## PCSK7 (Proprotein convertase subtilisin/kexin type 7) in Homo sapiens

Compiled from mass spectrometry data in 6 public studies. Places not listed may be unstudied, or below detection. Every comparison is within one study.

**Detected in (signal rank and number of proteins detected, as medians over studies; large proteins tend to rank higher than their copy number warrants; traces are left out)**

iPSC-derived cardiomyocytes [no. 3000 of 6000 (1 study)]

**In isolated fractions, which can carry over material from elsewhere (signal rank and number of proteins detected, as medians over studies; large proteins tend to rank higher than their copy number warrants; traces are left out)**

colorectal cancer organoids, culture medium [no. 920 of 3700 (1 study)]

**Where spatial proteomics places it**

golgi apparatus [SGBS adipocytes]

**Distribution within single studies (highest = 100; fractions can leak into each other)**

BT-549 cells 100, HCC1187 cells 69, HCC1937 cells 68, HCC1569 cells 64, down to LCC2 cells 46

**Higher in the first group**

day 1 vs day 0 of neuronal differentiation, in H9 human embryonic stem cells differentiating into induced neurons by NGN2 induction: 1.4× (n=2)
day 2 vs day 0 of neuronal differentiation, in H9 human embryonic stem cells differentiating into induced neurons by NGN2 induction: 1.5× (n=2)
day 4 vs day 0 of neuronal differentiation, in H9 human embryonic stem cells differentiating into induced neurons by NGN2 induction: 1.4× (n=2)
differentiation for 10 days vs undifferentiated, wild type, in human SH-SY5Y neuroblastoma cells: 2.2× (n=3)